Eukaryotic translation initiation factor 3 subunit H (LOC100795273) in Glycine max

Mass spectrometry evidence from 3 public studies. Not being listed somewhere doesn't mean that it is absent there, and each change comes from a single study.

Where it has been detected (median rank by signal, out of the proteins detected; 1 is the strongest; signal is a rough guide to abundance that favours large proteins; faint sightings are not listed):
root [no. 1400 of 5500 (1 study)]
radicle [no. 1200 of 3100 (1 study)]
leaf [no. 1300 of 1900 (1 study)]